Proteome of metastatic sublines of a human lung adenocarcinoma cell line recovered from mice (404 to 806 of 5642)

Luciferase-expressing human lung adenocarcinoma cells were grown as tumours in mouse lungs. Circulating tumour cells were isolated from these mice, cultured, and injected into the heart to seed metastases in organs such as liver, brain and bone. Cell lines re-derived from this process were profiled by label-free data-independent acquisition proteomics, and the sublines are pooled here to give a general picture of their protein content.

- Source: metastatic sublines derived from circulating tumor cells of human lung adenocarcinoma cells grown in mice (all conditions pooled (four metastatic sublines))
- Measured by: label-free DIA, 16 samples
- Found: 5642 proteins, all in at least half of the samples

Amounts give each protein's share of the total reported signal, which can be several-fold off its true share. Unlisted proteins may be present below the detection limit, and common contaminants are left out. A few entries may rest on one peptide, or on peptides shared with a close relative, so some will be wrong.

- PAFAH1B3: 0.041%
- PABPN1: 0.041%
- RPL17: 0.04%
- WDR12: 0.04%
- LYPLA1: 0.04%
- CBR1: 0.04%
- PMPCB: 0.04%
- ANXA11: 0.04%
- ECHS1: 0.04%
- NKRF: 0.04%
- SUB1: 0.04%
- LSM6: 0.039%
- RABL3: 0.039%
- MYG1: 0.039%
- PPP1CB: 0.039%
- CCT5: 0.039%
- TCERG1: 0.039%
- ITGAV: 0.038%
- MAP1B: 0.038%
- CNPY2: 0.038%
- CPSF7: 0.038%
- RAB14: 0.038%
- ARHGDIA: 0.038%
- FAM136A: 0.037%
- CDC73: 0.037%
- POLR2A: 0.037%
- PDLIM1: 0.037%
- PSMB4: 0.037%
- UHRF1: 0.037%
- EMG1: 0.037%
- YARS1: 0.037%
- MRPL15: 0.036%
- YWHAH: 0.036%
- LAMB1: 0.036%
- XRCC6: 0.036%
- WDR1: 0.036%
- CTNNA1: 0.036%
- RPA1: 0.036%
- EIF4A1: 0.036%
- RPSA: 0.036%
- LMAN1: 0.036%
- USP5: 0.036%
- ESYT1: 0.035%
- KIF5B: 0.035%
- YBX1: 0.035%
- PDCD6IP: 0.035%
- DNAJA2: 0.035%
- RBM15: 0.035%
- ZFR: 0.035%
- ADSS2: 0.035%
- RBM3: 0.034%
- CCAR1: 0.034%
- TOP2B: 0.034%
- MTREX: 0.034%
- ATP5PD: 0.034%
- MRPL17: 0.034%
- LSM4: 0.034%
- MT-CO2: 0.034%
- PSMD13: 0.034%
- PSMB1: 0.034%
- TPX2: 0.034%
- CHCHD3: 0.034%
- UBA2: 0.034%
- TMED10: 0.033%
- HMGB1: 0.033%
- LAD1: 0.033%, detected in 9 of 16
- NCOA5: 0.033%
- RPL24: 0.033%
- ACSL3: 0.033%
- PFDN2: 0.033%
- TMX1: 0.033%
- SPTBN1: 0.033%
- NDUFV2: 0.033%
- RBM12B: 0.033%
- FBXL20: 0.032%
- LAMC1: 0.032%
- EIF5: 0.032%
- LGALS3BP: 0.032%, detected in 14 of 16
- NUTF2: 0.032%
- HK1: 0.032%
- SRSF11: 0.032%
- PGAM5: 0.032%
- VASP: 0.032%
- PFDN6: 0.031%
- TAGLN2: 0.031%
- COX7A2: 0.031%
- MRPL37: 0.031%
- WDR5: 0.031%
- SUCLA2: 0.031%
- NARS1: 0.031%
- COPB2: 0.031%
- NUCB1: 0.031%
- RPL35: 0.031%
- ALDH1B1: 0.031%
- HSPA4L: 0.031%
- STRAP: 0.031%
- SSR4: 0.031%
- SLC7A5: 0.031%
- NUP205: 0.031%
- RBBP4: 0.031%
- MTHFD1L: 0.031%
- ARCN1: 0.031%
- PPIC: 0.03%
- MRPL13: 0.03%
- HUWE1: 0.03%
- AKR1C3: 0.03%, detected in 11 of 16
- SMARCC1: 0.03%
- EXOSC6: 0.03%
- CSTF1: 0.03%
- POLD1: 0.03%
- RRP12: 0.03%
- RUVBL1: 0.03%
- SNRPD1: 0.03%
- MARS1: 0.03%
- RRS1: 0.03%
- FKBP3: 0.029%
- DCTN2: 0.029%
- CBX5: 0.029%
- CAPN1: 0.029%
- TP53BP1: 0.029%
- PSMB3: 0.029%
- WDR43: 0.029%
- COLGALT1: 0.028%
- EPHA2: 0.028%
- PPIL1: 0.028%
- NDUFV1: 0.028%
- ABCF1: 0.028%
- CPSF1: 0.028%
- PYCR2: 0.028%
- DARS2: 0.028%
- ADNP: 0.028%
- CLPX: 0.028%
- POLR2B: 0.028%
- IDH3A: 0.028%
- CSNK2B: 0.028%
- LAMA5: 0.028%
- CDC37: 0.028%
- PGRMC1: 0.028%
- HIBADH: 0.028%
- MLEC: 0.028%
- RPRD1B: 0.027%
- ZNF326: 0.027%
- FKBP2: 0.027%
- ACADM: 0.027%
- POLD2: 0.027%
- BAZ1B: 0.027%
- NDUFV3: 0.027%
- DPY30: 0.027%
- ADRM1: 0.027%
- DHRS2: 0.027%, detected in 8 of 16
- PGLS: 0.027%
- IGF2R: 0.026%
- CHAMP1: 0.026%
- FEN1: 0.026%
- LYAR: 0.026%
- SMU1: 0.026%
- TXNDC17: 0.026%
- HMGA1: 0.026%, detected in 15 of 16
- NMES1: 0.026%, detected in 13 of 16
- ABCE1: 0.026%
- ADH5: 0.026%
- ABCF2: 0.026%
- HMGA2: 0.026%
- PA2G4: 0.026%
- DSG2: 0.026%
- NUP50: 0.026%
- SF3B6: 0.026%
- SRSF1: 0.025%
- MYDGF: 0.025%
- DDX50: 0.025%
- GLG1: 0.025%
- EIF5B: 0.025%
- ANXA7: 0.025%
- ALDH3A1: 0.025%, detected in 14 of 16
- MRPS23: 0.025%
- ARPC1B: 0.025%
- COPG1: 0.025%
- SF3A2: 0.025%
- EXOSC4: 0.025%
- EMD: 0.025%
- RFC1: 0.025%
- DTYMK: 0.025%
- STOM: 0.025%
- UBE2I: 0.025%
- UBE2M: 0.025%
- RBM12: 0.025%
- RRP1: 0.025%
- UTP18: 0.025%
- H3-7: 0.025%
- PGRMC2: 0.024%
- RPS10: 0.024%
- MRPL45: 0.024%
- EIF4H: 0.024%
- SNRNP40: 0.024%
- CPSF6: 0.024%
- BAIAP2L1: 0.024%
- PTGES2: 0.024%
- ATP1B1: 0.024%
- MTA2: 0.024%
- POLR2E: 0.024%
- FUS: 0.024%
- RPL19: 0.024%
- HPRT1: 0.024%
- ETHE1: 0.024%
- CAS1_BOVIN – Contaminant #3: 0.024%
- COTL1: 0.024%
- RAD21: 0.023%
- PLOD1: 0.023%
- HSD17B4: 0.023%
- DNAJC3: 0.023%
- ITGA2: 0.023%
- PRPF3: 0.023%
- APEH: 0.023%
- CPSF2: 0.023%
- TMED9: 0.023%
- PPAT: 0.023%
- ESD: 0.023%
- SEC61G: 0.023%
- EPHX1: 0.023%
- NANS: 0.023%
- TRMT10C: 0.023%
- TUBB6: 0.023%
- TIMM44: 0.023%
- TSR1: 0.023%
- BCAT2: 0.023%
- CKAP5: 0.023%
- RBM25: 0.023%
- MISP: 0.023%
- IGF2BP1: 0.023%, detected in 12 of 16
- ATP5PF: 0.022%
- POP1: 0.022%
- GNS: 0.022%
- PFDN1: 0.022%
- MRPS7: 0.022%
- AGPS: 0.022%
- CTPS1: 0.022%
- EIF4E: 0.022%
- RRP1B: 0.022%
- CAT: 0.022%
- UBE2V2: 0.022%
- TACO1: 0.022%
- EIF3K: 0.022%
- SDHB: 0.022%
- DRG1: 0.022%
- MAT2A: 0.022%
- PMPCA: 0.022%
- TCEA1: 0.022%
- DDX6: 0.022%
- NHP2: 0.022%
- MRPS28: 0.022%
- RPL13A: 0.022%
- PC: 0.022%
- ACAA2: 0.022%, detected in 12 of 16
- PKP3: 0.022%, detected in 14 of 16
- SEC22B: 0.022%
- SGTA: 0.022%
- RIF1: 0.021%
- WBP11: 0.021%
- AFG3L2: 0.021%
- USP10: 0.021%
- PRKCA: 0.021%
- RPL18A: 0.021%
- ATP6V1B2: 0.021%
- CTSZ: 0.021%
- WDR36: 0.021%
- CHERP: 0.021%
- USO1: 0.021%
- ATP5F1D: 0.021%
- MRPL58: 0.021%
- PUM3: 0.021%
- CNP: 0.021%
- PHF5A: 0.021%
- NUP210: 0.021%
- PTMS: 0.021%
- LSM7: 0.021%
- GAA: 0.021%
- EHD1: 0.021%
- EMC2: 0.021%
- FAM83H: 0.021%
- VPS35: 0.021%
- ITGB1: 0.02%
- SAFB2: 0.02%
- DCXR: 0.02%
- CORO1B: 0.02%
- AP2M1: 0.02%
- METAP1: 0.02%
- KNTC1: 0.02%, detected in 15 of 16
- CPNE1: 0.02%
- NLN: 0.02%
- TXNDC12: 0.02%
- PLEC: 0.02%
- PHF3: 0.02%
- PPL: 0.02%
- GOT2: 0.02%
- NUDT5: 0.02%
- MRPL38: 0.02%
- EXOSC1: 0.02%
- LOXL2: 0.019%, detected in 12 of 16
- CWC15: 0.019%
- RFC3: 0.019%
- MIX23: 0.019%
- DCPS: 0.019%
- GALK1: 0.019%
- HEXB: 0.019%
- NCOR2: 0.019%
- NSA2: 0.019%
- SEC61B: 0.019%
- GDI1: 0.019%
- NONO: 0.019%
- EIF3G: 0.019%
- DSP: 0.019%
- MRPL24: 0.019%
- RACGAP1: 0.019%
- NIT2: 0.019%
- LACTB2: 0.019%
- MTCH2: 0.019%
- FAHD1: 0.019%
- SCCPDH: 0.019%
- SPCS2: 0.019%
- SARS1: 0.018%
- NUP133: 0.018%
- NES: 0.018%
- RAB5C: 0.018%
- NIBAN2: 0.018%
- UQCRH: 0.018%
- CPOX: 0.018%
- SRSF10: 0.018%
- IK: 0.018%
- LRP1: 0.018%
- TFAM: 0.018%
- BLVRB: 0.018%
- SPOUT1: 0.018%
- TIMM10: 0.018%
- LRPAP1: 0.018%
- PELP1: 0.018%
- ALDH3A2: 0.018%
- NUP88: 0.018%
- TXNL1: 0.018%, detected in 15 of 16
- POLDIP2: 0.018%
- SERPINB6: 0.018%
- ACO1: 0.018%
- TNFAIP2: 0.018%
- RNF220: 0.018%, detected in 14 of 16
- SRM: 0.018%
- LSM8: 0.018%
- COPB1: 0.018%
- MRPS9: 0.018%
- HINT2: 0.017%
- OGDH: 0.017%
- GART: 0.017%
- TIMM8A: 0.017%
- AIP: 0.017%
- XRCC1: 0.017%
- HNRNPL: 0.017%
- RBBP7: 0.017%
- DNAJC8: 0.017%
- MTDH: 0.017%
- NPM3: 0.017%
- AHSA1: 0.017%
- PRKDC: 0.017%
- NPLOC4: 0.017%
- PTGR1: 0.017%
- GOLGB1: 0.017%
- PTPN1: 0.017%
- SPCS3: 0.017%
- SIN3A: 0.017%
- PSPH: 0.017%
- GATAD2B: 0.017%
- VDAC2: 0.017%
- TBL2: 0.017%
- SHMT2: 0.017%
- NHERF1: 0.017%
- S100A10: 0.017%
- MCM3: 0.017%
- DHX16: 0.017%
- ARHGEF2: 0.017%
- AHCTF1: 0.017%
- DAP3: 0.016%
- RNPEP: 0.016%
- EIF2S3: 0.016%
- MUC16: 0.016%
- NUFIP2: 0.016%
- COA7: 0.016%
- LETM1: 0.016%
- PRDX2: 0.016%, detected in 13 of 16
- ESF1: 0.016%
- OCIAD2: 0.016%
- TMEM109: 0.016%
- SRP9: 0.016%
- SUGT1: 0.016%
- LAMTOR1: 0.016%
- COA3: 0.016%
- TST: 0.016%
- WDR18: 0.016%
- NOC2L: 0.016%
- CD2BP2: 0.016%
- AP2A1: 0.016%
- AKR1C2: 0.016%, detected in 9 of 16
- RAB21: 0.016%
- TTLL6: 0.016%, detected in 15 of 16
- ECI2: 0.016%
- NDUFB9: 0.016%
- GGH: 0.016%